**Mus musculus Slc25a13 Electrogenic aspartate/glutamate antiporter SLC25A13, mitochondrial [Q9QXX4] (entries 1 to 197 of 395)**

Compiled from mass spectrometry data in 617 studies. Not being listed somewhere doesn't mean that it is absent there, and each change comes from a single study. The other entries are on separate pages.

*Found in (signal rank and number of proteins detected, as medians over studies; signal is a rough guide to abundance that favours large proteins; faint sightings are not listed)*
Y1 cells — no. 130 of 3400 (1 study)
hepatocytes — no. 140 of 3600 (6 studies, 57 to 1000)
liver — no. 170 of 4500 (97 studies, middle half 130 to 270)
B16 cells — no. 200 of 5600 (1 study)
N9 microglia — no. 210 of 6300 (1 study)
heart infarct border zone — no. 150 of 2900 (1 study)
kidney tubules — no. 240 of 6100 (2 studies, 240 to 250)
cardiomyocytes — no. 140 of 1600 (4 studies, 120 to 290)
right ventricle — no. 240 of 4800 (4 studies, 160 to 350)
left atrium — no. 270 of 5300 (2 studies, 180 to 350)
kidney — no. 250 of 4600 (29 studies, middle half 220 to 340)
right atrium — no. 280 of 5500 (2 studies, 180 to 380)
primary hepatocytes — no. 270 of 4900 (2 studies, 190 to 350)
heart — no. 230 of 3300 (39 studies, middle half 160 to 320)
left ventricle — no. 290 of 4700 (6 studies, 170 to 350)
heart left ventricle — no. 210 of 2500 (8 studies, middle half 160 to 230)
colon epithelium (Mus musculus with Citrobacter rodentium) — no. 350 of 6300 (1 study)
gastric epithelial cells — no. 290 of 4400 (1 study)
LLC cells — no. 360 of 5500 (1 study)
B16-F10 cells — no. 460 of 7400 (1 study)
IMG microglial cells — no. 510 of 7700 (2 studies, 330 to 700)
skeletal muscle fibers — no. 270 of 1800 (1 study)
cortical thymic epithelial cells — no. 350 of 2900 (1 study)
gastruloids — no. 460 of 5000 (1 study)
KP-1 cells — no. 410 of 3600 (1 study)
dentate gyrus — no. 470 of 4700 (1 study)
brain endothelial cells — no. 500 of 4900 (4 studies, 250 to 830)
EpH4 cells — no. 320 of 1800 (1 study)
hepatoma cells — no. 750 of 8600 (1 study)
hippocampal CA pyramidal cell layer — no. 500 of 3800 (1 study)
colon epithelial cells — no. 560 of 4700 (5 studies, 440 to 1800)
cardiac outflow tract — no. 660 of 6200 (1 study)
KPK cells — no. 510 of 3700 (1 study)
proximal colon — no. 660 of 5900 (1 study)
circle of Willis — no. 540 of 4000 (1 study)
dentate gyrus granule cell layer — no. 530 of 3700 (1 study)
alveolar type 2 cells — no. 530 of 3700 (1 study)
CGR8 cells — no. 700 of 6000 (1 study)
kidney (Mus musculus with Mouse kidney parvovirus) — no. 420 of 2100 (1 study)
anterior presomitic mesoderm — no. 810 of 7500 (1 study)
marginal zone B cells — no. 660 of 4900 (1 study)
splenic marginal zone B cells — no. 670 of 4900 (1 study)
retinal progenitor cells — no. 660 of 4700 (1 study)
somites — no. 840 of 7500 (1 study)
distal colon — no. 760 of 6000 (1 study)
embryonic stem cells — no. 720 of 4900 (26 studies, middle half 560 to 1300)
macrophages — no. 760 of 5500 (2 studies, 670 to 860)
pluripotent stem cells — no. 880 of 7000 (1 study)
embryo — no. 800 of 5700 (1 study)
posterior presomitic mesoderm — no. 910 of 7400 (1 study)
cancer-associated fibroblasts — no. 790 of 5500 (1 study)
LM3 cells — no. 810 of 5800 (1 study)
kidney glomerulus — no. 1000 of 8800 (1 study)
intestinal epithelial cells — no. 920 of 7300 (1 study)
ovary — no. 900 of 6900 (2 studies, 850 to 960)
kidney cortex — no. 480 of 1700 (2 studies, 260 to 700)
pancreas — no. 980 of 7000 (3 studies, 670 to 1400)
BMA3.1A7 cells — no. 910 of 5500 (1 study)
blood progenitor cells — no. 1100 of 8300 (1 study)
J774A.1 cells — no. 960 of 5900 (1 study)
stomach — no. 1100 of 7700 (3 studies, 1000 to 1800)
glomerulus — no. 810 of 4200 (5 studies, 220 to 3500)
BV-2 cells — no. 990 of 6000 (5 studies, 720 to 1500)
head — no. 1000 of 5800 (1 study)
osteoclasts — no. 790 of 3400 (1 study)
fetal liver HSPCs — no. 840 of 3800 (1 study)
lymph node T cells — no. 1200 of 7000 (1 study)
peritoneal macrophages — no. 1100 of 6800 (1 study)
ML-1 cells — no. 1200 of 7000 (1 study)
liver-recruited macrophages — no. 950 of 4600 (1 study)
RAW264.7 cells (Mus musculus with Streptococcus suis) — no. 750 of 2800 (1 study)
thymus — no. 1300 of 7800 (3 studies, 850 to 1800)
E0771 cells — no. 1100 of 6000 (1 study)
bEnd.3 cells — no. 1100 of 5300 (2 studies, 720 to 1400)
cecum — no. 940 of 4200 (1 study)
pancreatic cancer organoids — no. 1100 of 5100 (1 study)
ileum — no. 1200 of 6100 (1 study)
podocytes — no. 1100 of 5500 (2 studies, 770 to 1400)
preosteoclasts — no. 1100 of 5600 (1 study)
cortical neurons — no. 1200 of 6000 (3 studies, 720 to 2300)
Pfa1 cells — no. 980 of 4100 (1 study)
RAW264.7 cells — no. 1100 of 4900 (5 studies, 570 to 1200)
reprogrammed hepatocytes — no. 980 of 3800 (1 study)
glomeruli — no. 1600 of 9700 (1 study)
bone marrow-derived macrophages — no. 970 of 3600 (13 studies, middle half 780 to 1400)
skeletal muscle — no. 1200 of 5200 (4 studies, 140 to 2800)
Th2 cells — no. 1400 of 7200 (2 studies, 970 to 1800)
alveolar macrophages — no. 1100 of 4000 (1 study)
colon (Mus musculus with Citrobacter rodentium) — no. 1200 of 4700 (1 study)
immortalized macrophages — no. 990 of 3400 (2 studies, 770 to 1200)
hippocampal neurons — no. 1400 of 7300 (2 studies, 580 to 2300)
Th17 cells — no. 1200 of 4600 (2 studies, 1100 to 1200)
cerebral cortex — no. 1400 of 7000 (5 studies, 770 to 4300)
quadriceps muscle — no. 950 of 3100 (1 study)
cortical cultures (Mus musculus with Human alphaherpesvirus 1) — no. 1100 of 4100 (1 study)
hematopoietic progenitor cells — no. 1400 of 6600 (1 study)
small intestine epithelium — no. 1100 of 4200 (2 studies)
bone marrow monocytes — no. 1100 of 4100 (1 study)
sperm — no. 1200 of 4200 (3 studies, 660 to 2000)
pancreatic islets — no. 1400 of 5900 (5 studies, 560 to 2600)
T cells — no. 1300 of 5100 (4 studies, 740 to 1800)
spinal cord — no. 1300 of 5300 (2 studies, 940 to 1700)
striatum — no. 1400 of 6100 (6 studies, 200 to 2800)
lacrimal gland — no. 700 of 1500 (1 study)
colon — no. 1300 of 4800 (7 studies, 1100 to 3300)
cultured microglia — no. 1600 of 7000 (1 study)
forebrain — no. 1700 of 7600 (1 study)
cortical cultures — no. 1300 of 4200 (1 study)
Ba/F3 cells — no. 1400 of 4900 (3 studies, 890 to 1800)
AML12 cells — no. 1500 of 5800 (2 studies, 1200 to 1800)
CT26 cells — no. 910 of 2100 (1 study)
large intestine — no. 1700 of 7300 (1 study)
intestinal organoids — no. 1500 of 5300 (2 studies, 660 to 2300)
lung tumor — no. 1400 of 5000 (2 studies, 1200 to 1700)
fibroblasts — no. 1600 of 6400 (2 studies, 1300 to 1900)
NCU10K cells — no. 1200 of 3600 (1 study)
intestinal crypt (Paneth cell-enriched) — no. 640 of 1000 (1 study)
MH22a cells — no. 1600 of 6300 (1 study)
embryo head — no. 1800 of 7400 (1 study)
microglia — no. 1500 of 5200 (9 studies, middle half 1100 to 2400)
cytotoxic T cells — no. 1700 of 6600 (5 studies, 1400 to 2400)
Hoxb8-derived macrophages — no. 1500 of 5100 (2 studies, 1400 to 1600)
MEF cells — no. 1500 of 5100 (1 study)
NIH-3T3 cells — no. 1500 of 4900 (7 studies, 780 to 3700)
calvarial osteoblasts — no. 1500 of 4800 (1 study)
pancreatic epithelial cells — no. 1500 of 5400 (1 study)
bone marrow-derived dendritic cells (Mus musculus with Murine coronavirus) — no. 1100 of 2600 (1 study)
spinal cord macrophages — no. 1900 of 8400 (1 study)
blood myeloid cells — no. 1700 of 6000 (1 study)
3T3-L1 adipocytes — no. 1200 of 3000 (1 study)
mIMCD-3 cells — no. 1500 of 5100 (2 studies, 950 to 2100)
peritoneal mast cells — no. 1500 of 4700 (1 study)
lung fibroblasts — no. 1800 of 7100 (1 study)
cortical astrocytes — no. 1800 of 6500 (1 study)
spermatogonia — no. 1900 of 7300 (1 study)
thoracic aorta — no. 2000 of 7900 (1 study)
neural stem cells — no. 1700 of 6000 (2 studies, 1700 to 1800)
AML cells — no. 1700 of 5600 (1 study)
testis — no. 1700 of 5500 (8 studies, middle half 1500 to 1900)
immortalized bone marrow-derived macrophages — no. 1600 of 4800 (4 studies, 880 to 2700)
cerebellum — no. 1900 of 6000 (5 studies, 1300 to 3900)
skin — no. 1700 of 5100 (2 studies, 1000 to 2400)
lung — no. 1900 of 6300 (15 studies, middle half 1500 to 2400)
mesangial cells — no. 1400 of 3500 (1 study)
cortex — no. 1600 of 4200 (3 studies, 550 to 2500)
astrocytes — no. 2000 of 6800 (2 studies, 1300 to 2700)
tendon — no. 1300 of 3000 (2 studies, 1000 to 1600)
embryonic fibroblasts — no. 1900 of 5900 (22 studies, middle half 1400 to 2300)
gonadal white adipocytes — no. 2100 of 7600 (1 study)
pulmonary artery smooth muscle cells — no. 1200 of 2200 (1 study)
preMegE bone marrow progenitors — no. 1600 of 4200 (1 study)
γδT17 cells — no. 1900 of 6100 (1 study)
hippocampus — no. 1800 of 5500 (15 studies, middle half 1600 to 2300)
intestine — no. 2200 of 7600 (3 studies, 970 to 2800)
NSC-34 cells — no. 2000 of 6300 (1 study)
calvaria — no. 1700 of 4600 (1 study)
abscess interface (Mus musculus with Staphylococcus aureus) — no. 1200 of 2200 (1 study)
bone marrow-derived dendritic cells — no. 1400 of 2900 (2 studies, 1000 to 1700)
gastrocnemius muscle — no. 1700 of 4300 (2 studies, 1100 to 2300)
sciatic nerve — no. 2100 of 6700 (4 studies, 1300 to 4000)
monocytic MDSCs — no. 1100 of 1900 (1 study)
jejunum — no. 1900 of 5400 (3 studies, 910 to 3100)
forearm bone — no. 2100 of 6400 (1 study)
soleus muscle — no. 1800 of 4600 (4 studies, 920 to 2400)
iKras PDAC cells — no. 1900 of 5100 (1 study)
lineage-negative bone marrow cells — no. 1700 of 4000 (1 study)
tenocytes — no. 2100 of 6200 (1 study)
preCFU-E bone marrow progenitors — no. 1800 of 4400 (1 study)
blastocyst — no. 1900 of 5100 (2 studies, 1500 to 2300)
small cell lung cancer cells — no. 2000 of 5700 (1 study)
leukemia stem cells — no. 2100 of 6100 (2 studies, 1700 to 2500)
RIL-175 cells — no. 1200 of 1900 (1 study)
CD8+ T cells — no. 2200 of 6600 (11 studies, middle half 1300 to 2700)
Hepa 1-6 cells — no. 2100 of 6100 (2 studies, 1700 to 2500)
peritoneal exudate cells — no. 1900 of 4700 (1 study)
paw skin — no. 2300 of 6900 (2 studies, 2200 to 2400)
bone marrow neutrophils — no. 1800 of 4100 (2 studies, 1500 to 2000)
mini-oocytes — no. 2200 of 6000 (1 study)
lung adenocarcinoma cells — no. 2100 of 5500 (1 study)
liver sinusoidal endothelial cells — no. 2300 of 6500 (1 study)
granulosa cells — no. 1600 of 3200 (1 study)
pelvis — no. 2200 of 6100 (1 study)
Paneth cells — no. 2000 of 4600 (1 study)
subcutaneous white adipose tissue — no. 2400 of 6900 (2 studies, 1600 to 3300)
Paneth cells (Mus musculus with Salmonella enterica) — no. 2000 of 4600 (1 study)
epididymal white adipose tissue — no. 2300 of 6200 (3 studies, 2200 to 3000)
lymph node fibroblastic reticular cells — no. 1600 of 2800 (1 study)
intestinal crypts — no. 1900 of 3800 (2 studies, 1100 to 2700)
Purkinje cells — no. 1600 of 2600 (1 study)
bone marrow-derived macrophages (Mus musculus with Mycobacterium avium) — no. 1500 of 2100 (1 study)
neuroblastoma tumor — no. 2900 of 8200 (2 studies, 1900 to 3900)
submandibular gland — no. 2000 of 3900 (1 study)
naive CD8+ T cells — no. 2200 of 4700 (2 studies, 2200 to 2300)
forepaw — no. 1900 of 3500 (1 study)
ventral tegmental area — no. 1800 of 3200 (1 study)
spleen — no. 2800 of 7500 (9 studies, middle half 1600 to 2900)
aortic root — no. 1600 of 2400 (1 study)